Title: Frrs1l, DOMON domain-containing protein FRRS1L, Mus musculus

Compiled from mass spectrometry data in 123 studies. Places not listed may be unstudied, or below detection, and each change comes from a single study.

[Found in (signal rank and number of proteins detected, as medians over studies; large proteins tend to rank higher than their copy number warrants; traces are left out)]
  cerebrospinal fluid; rank 380 of 1500 (6 studies, 300 to 660)
  Purkinje cells; rank 960 of 2600 (1 study)
  cerebral cortex; rank 1900 of 6300 (11 studies, middle half 1500 to 2500)
  cerebellum; rank 1800 of 5500 (9 studies, middle half 1600 to 2000)
  dentate gyrus; rank 1600 of 3800 (2 studies)
  hippocampus; rank 1800 of 4700 (34 studies, middle half 1500 to 2200)
  olfactory bulb; rank 2000 of 5200 (2 studies, 1900 to 2000)
  prefrontal cortex; rank 2100 of 5600 (4 studies, 2000 to 3800)
  primary neurons; rank 2700 of 9200 (1 study)
  cortex; rank 1900 of 4200 (3 studies, 710 to 2300)
  frontal cortex; rank 2200 of 5400 (2 studies, 1500 to 2900)
  brain; rank 2300 of 5600 (33 studies, middle half 1800 to 3100)
  hippocampal CA pyramidal cell layer; rank 1900 of 3800 (1 study)
  striatum; rank 2600 of 6100 (6 studies, 1800 to 2800)
  thalamus; rank 3200 of 8800 (1 study)
  forebrain excitatory neurons; rank 2400 of 4700 (1 study)
  cultured hippocampal neurons; rank 2400 of 4400 (1 study)
  dentate gyrus granule cell layer; rank 2300 of 3700 (1 study)
  corpus callosum; rank 2800 of 5100 (2 studies, 2400 to 3100)
  cortico-hippocampal neurons; rank 2500 of 3800 (1 study)
  hippocampal neurons; rank 3600 of 7300 (2 studies, 2800 to 4300)
  hypothalamus; rank 3500 of 6700 (4 studies, 2700 to 4000)
  midbrain; rank 3300 of 5100 (1 study)
  nucleus accumbens; rank 3600 of 5400 (1 study)
  cortical neurons; rank 4200 of 6900 (3 studies, 4100 to 5700)
  dorsal root ganglion; rank 5900 of 8800 (2 studies, 5400 to 6500)

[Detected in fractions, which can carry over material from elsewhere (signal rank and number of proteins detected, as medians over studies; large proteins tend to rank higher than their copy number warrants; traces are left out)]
  brain, extracellular vesicles; rank 340 of 2900 (2 studies, 230 to 450)
  hippocampus, synaptosomes; rank 1400 of 6400 (2 studies)
  cerebral cortex, synaptosomes; rank 1700 of 8100 (1 study)

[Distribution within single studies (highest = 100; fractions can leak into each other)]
  brain 100, kidney 13, liver 13
  hippocampus 100, frontal cortex 88, cerebellum 79, striatum 63, down to tectum 42

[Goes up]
  4 weeks vs 1 week of age, in brain of C57BL/6J mice: 2.5× (n=9)

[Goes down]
  A30P alpha-synuclein transgenic vs wild type, at 18 months of age, in cerebrospinal fluid of mice: 1.8× (n=6)
  18 months vs 3 months of age, A30P transgenic, in cerebrospinal fluid of mice: 2.2× (n=6)

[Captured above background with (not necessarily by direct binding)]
  anti-IgLON5 antibody-induced IgLON5 cluster proximity labeling vs control IgG labeling, in primary hippocampal neurons from wild-type neonatal mice cultured to DIV12, biotinylated by antibody-guided proximity labeling: 3.7× (n=4)
  anti-GluA1 pull-down in wild type vs anti-GluA1 pull-down in Gria1 knockout, in anti-GluA1 pull-downs from hippocampal crude synaptosomes of mice: quantified only in GluA1 IP in WT (n=3)

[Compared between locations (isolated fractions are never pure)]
  dorsal spinal cord vs dorsal root ganglia, in Mus musculus: 1.9× higher (n=6)
  kidney vs brain, in Mus musculus: 7.6× lower (n=2)
  liver vs brain, in Mus musculus: 7.8× lower (n=2)